Title: Caenorhabditis elegans CELE_M01F1.4 Transmembrane protein 245

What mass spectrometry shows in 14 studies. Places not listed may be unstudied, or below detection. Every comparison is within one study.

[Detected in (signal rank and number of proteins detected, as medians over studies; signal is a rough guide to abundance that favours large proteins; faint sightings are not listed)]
- whole organism — #1700 of 3500 (3 studies, 1600 to 2400)
- whole animal — #2800 of 5500 (2 studies, 2300 to 3300)
- dauer larva — #2100 of 3100 (1 study)
- whole body — #2800 of 5100 (4 studies, 2600 to 3500)
- young adult — #2900 of 5200 (2 studies)

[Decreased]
- L3 larvae (exiting dauer) vs dauer larvae [whole daf-2(e1370) mutant Caenorhabditis elegans larvae]: 7.8-fold (n=3)

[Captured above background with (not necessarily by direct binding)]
- SUTU-7::TurboID pull-down vs rab-3 promoter TurboID control pull-down [streptavidin pull-downs from whole-worm lysates of Caenorhabditis elegans]: 8.6-fold (n=3)
- SUTU-7::TurboID pull-down in maco-1 mutant vs SEC-61.B TurboID control [streptavidin pull-downs of biotinylated proteins from whole L4/young adult Caenorhabditis elegans MP3 strain]: 2.2-fold (n=3)